SLC35B4, Nucleotide sugar transporter SLC35B4 in Homo sapiens

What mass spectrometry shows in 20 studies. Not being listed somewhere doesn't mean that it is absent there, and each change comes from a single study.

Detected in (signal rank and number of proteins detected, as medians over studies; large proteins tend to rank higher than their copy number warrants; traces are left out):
- granulosa cells  #3000 of 4600 (1 study)
- HEK293 cells  #4400 of 8700 (2 studies, 3800 to 4900)
- A549 cells  #4700 of 7900 (1 study)
- T-REx-293 cells  #5100 of 8900 (1 study)
- prefrontal cortex  #5600 of 8500 (1 study)
- HEK293T cells  #6100 of 9600 (3 studies, 2000 to 6600)
- IMR-90 cells  #5900 of 8500 (1 study)

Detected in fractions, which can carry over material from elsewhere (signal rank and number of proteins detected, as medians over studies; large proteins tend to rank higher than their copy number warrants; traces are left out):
- neuroblastoma xenograft, plasma membrane  #980 of 3300 (1 study)

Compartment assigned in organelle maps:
- endoplasmic reticulum lumen  HEK293 cells

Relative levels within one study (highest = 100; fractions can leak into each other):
- SK-MEL-3 cells 100, SK-MEL-1 cells 58, SH-4 cells 47, G-361 cells 31, down to A375 cells 9

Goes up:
- human bone marrow-derived mesenchymal stromal cells expanded in culture | adipogenic differentiation (14 days) vs undifferentiated | quantified only in Adipocytes (n=5)
- H9 human embryonic stem cells differentiating into induced neurons by NGN2 induction | day 1 vs day 0 of neuronal differentiation | 1.5x (n=2)
- H9 human embryonic stem cells differentiating into induced neurons by NGN2 induction | day 2 vs day 0 of neuronal differentiation | 1.8x (n=2)
- H9 human embryonic stem cells differentiating into induced neurons by NGN2 induction | day 4 vs day 0 of neuronal differentiation | 1.8x (n=2)
- H9 human embryonic stem cells differentiating into induced neurons by NGN2 induction | day 6 vs day 0 of neuronal differentiation | 2.1x (n=2); this study has 3 more such comparisons
- human LNCaP prostate cancer cells vs human RWPE-1 benign prostate epithelial cells | LNCaP prostate cancer cells vs benign RWPE-1 cells, both in MEM | 2.4x (n=3)
- membrane proteins from human lung adenocarcinoma cell lines | CL1-5 cell line vs CL1-0 cell line | 1.8x (n=3)
- human PC3 prostate cancer cells vs human RWPE-1 benign prostate epithelial cells | PC3 prostate cancer cells vs benign RWPE-1 cells, both in MEM | 3.3x (n=3)
- human SH-SY5Y neuroblastoma cells | differentiated vs undifferentiated, wild type | 1.6x (n=3)

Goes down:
- human induced pluripotent stem cell-derived retinal pigment epithelium monolayers | 48 h after enzymatic dissociation vs undissociated monolayer | 1.5x (n=3)

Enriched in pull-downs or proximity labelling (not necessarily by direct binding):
- anti-Cav-1 pull-downs from human XG-21 myeloma cells vs anti-IgG isotype control pull-downs from human XG-21 myeloma cells | Cav-1 pull-down vs IgG isotype control pull-down | quantified only in Cav-1 IP (n=5)